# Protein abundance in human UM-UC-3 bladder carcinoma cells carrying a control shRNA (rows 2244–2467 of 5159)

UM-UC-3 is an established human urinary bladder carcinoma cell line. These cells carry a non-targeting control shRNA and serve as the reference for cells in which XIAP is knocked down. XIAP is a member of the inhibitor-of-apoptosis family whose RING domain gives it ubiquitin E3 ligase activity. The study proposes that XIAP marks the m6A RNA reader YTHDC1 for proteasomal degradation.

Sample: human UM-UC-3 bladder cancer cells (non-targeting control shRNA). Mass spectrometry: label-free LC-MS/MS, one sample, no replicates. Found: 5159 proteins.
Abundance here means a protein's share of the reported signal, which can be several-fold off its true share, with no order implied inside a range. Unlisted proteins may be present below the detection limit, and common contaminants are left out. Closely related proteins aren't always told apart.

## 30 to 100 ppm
symbol,accession
ABHD10,Q9NUJ1
ABI1,Q8IZP0
ACOX1,Q15067
ACTR10,Q9NZ32
ADD1,P35611
AKR1C3,P42330
ALKBH8,Q96BT7
AMDHD2,Q9Y303
ANKRD28,O15084
ANKRD50,Q9ULJ7
AP2S1,P53680
ARFGAP1,Q8N6T3
ARHGEF1,Q92888
ARHGEF10,O15013
ARL6IP4,Q66PJ3
ATP1B1,P05026
BCAR3,O75815
BLVRB,P30043
CASP3,P42574
CASP8,Q14790
CCDC50,Q8IVM0
CDC40,O60508
CDCA8,Q53HL2
CHAF1B,Q13112
CHMP4A,Q9BY43
CINP,Q9BW66
CKS1B,P61024
CLCC1,Q96S66
CNOT9,Q92600
COX7C,P15954
CPD,O75976
CRTAP,O75718
CSRP1,P21291
CTNNB1,P35222
DBR1,Q9UK59
DDX52,Q9Y2R4
DPH5,Q9H2P9
DPY30,Q9C005
ECE1,P42892
ECI2,O75521
ELP3,Q9H9T3
EPS15L1,Q9UBC2
ERLEC1,Q96DZ1
ETFB,P38117
EXOC2,Q96KP1
FAM91A1,Q658Y4
FIP1L1,Q6UN15
FTO,Q9C0B1
FUCA2,Q9BTY2
GABPA,Q06546
GMDS,O60547
GMPPA,Q96IJ6
GMPPB,Q9Y5P6
GNAI3,P08754
GNPNAT1,Q96EK6
GOLGA3,Q08378
GTF2F1,P35269
HDDC2,Q7Z4H3
HDGFL2,Q7Z4V5
HEATR3,Q7Z4Q2
HEBP1,Q9NRV9
HLA-C,P10321
HLTF,Q14527
HMCES,Q96FZ2
HMGB3,O15347
IGBP1,P78318
IKBKB,O14920
IMP3,Q9NV31
IRAK1,P51617
ITGA5,P08648
JADE1,Q6IE81
KDM1A,O60341
KRR1,Q13601
LANCL2,Q9NS86
LIMS1,P48059
LMO7,Q8WWI1
LPP,Q93052
LSM7,Q9UK45
MAGEC2,Q9UBF1
MAN1B1,Q9UKM7
MARK2,Q7KZI7
ME1,P48163
MED8,Q96G25
MESD,Q14696
METTL3,Q86U44
MFN2,O95140
MOGS,Q13724
MPDU1,O75352
MPRIP,Q6WCQ1
MRPL1,Q9BYD6
MRPL11,Q9Y3B7
MRPL15,Q9P015
MRPL2,Q5T653
MRPL24,Q96A35
MRPL41,Q8IXM3
MRPL44,Q9H9J2
MRPS26,Q9BYN8
MRPS30,Q9NP92
MTPAP,Q9NVV4
MTR,Q99707
MTX2,O75431
MYO9B,Q13459
NADK2,Q4G0N4
NCSTN,Q92542
NDC80,O14777
NDUFS6,O75380
NELFA,Q9H3P2
NEXN,Q0ZGT2
NFIC,P08651
NFKB1,P19838
NFS1,Q9Y697
NIPSNAP1,Q9BPW8
NPC2,P61916
NRBP1,Q9UHY1
NXN,Q6DKJ4
PAF1,Q8N7H5
PAK1,Q13153
PAK4,O96013
PALS2,Q9NZW5
PARVA,Q9NVD7
PATL1,Q86TB9
PCF11,O94913
PDS5B,Q9NTI5
PEF1,Q9UBV8
PHC2,Q8IXK0
PIP4K2C,Q8TBX8
PLOD3,O60568
PLPBP,O94903
PMVK,Q15126
POGZ,Q7Z3K3
POLD3,Q15054
POLDIP3,Q9BY77
POLR2C,P19387
POLR2E,P19388
POLR2I,P36954
POLRMT,O00411
PON2,Q15165
PPFIA1,Q13136
PPIL4,Q8WUA2
PPP1R12A,O14974
PPP1R8,Q12972
PQBP1,O60828
PRPS2,P11908
PTPA,Q15257
RAB31,Q13636
RABGGTA,Q92696
RANBP6,O60518
RANBP9,Q96S59
RAP2C,Q9Y3L5
RASA1,P20936
RBFOX2,O43251
RBM34,P42696
RBM42,Q9BTD8
RIGI,O95786
RIOX2,Q8IUF8
RNF20,Q5VTR2
RNMT,O43148
RRP7A,Q9Y3A4
RSF1,Q96T23
RSL24D1,Q9UHA3
RTF1,Q92541
RUFY1,Q96T51
SAMHD1,Q9Y3Z3
SDF4,Q9BRK5
SERPINB8,P50452
SF3B5,Q9BWJ5
SFSWAP,Q12872
SGPL1,O95470
SKIC2,Q15477
SLC25A1,P53007
SLC25A10,Q9UBX3
SLC25A15,Q9Y619
SLC38A1,Q9H2H9
SLC39A14,Q15043
SLFN11,Q7Z7L1
SMNDC1,O75940
SRRM1,Q8IYB3
STAT6,P42226
STRN3,Q13033
STT3B,Q8TCJ2
STX18,Q9P2W9
STX5,Q13190
STXBP3,O00186
SUMO1,P63165
SUN2,Q9UH99
SUPV3L1,Q8IYB8
SVIL,O95425
TAOK3,Q9H2K8
TBL1XR1,Q9BZK7
TBL2,Q9Y4P3
TBRG4,Q969Z0
TCAF1,Q9Y4C2
TFIP11,Q9UBB9
TGS1,Q96RS0
THEM6,Q8WUY1
THOC6,Q86W42
TM9SF4,Q92544
TRIM56,Q9BRZ2
TRIP10,Q15642
TSG101,Q99816
TSPO,P30536
TTC27,Q6P3X3
TUBB2A,Q13885
TXLNG,Q9NUQ3
TXNDC9,O14530
UBAP2,Q5T6F2
UBE2L5,A0A1B0GUS4
UBL5,Q9BZL1
UBR7,Q8N806
UBXN7,O94888
UFC1,Q9Y3C8
UNG,P13051
UPF2,Q9HAU5
USP13,Q92995
USP33,Q8TEY7
UTP25,Q68CQ4
VPS18,Q9P253
VPS45,Q9NRW7
WASHC2C,Q9Y4E1
WDR6,Q9NNW5
YTHDC2,Q9H6S0
YTHDF2,Q9Y5A9
ZNF806,P0C7X5
ZNRD2,O60232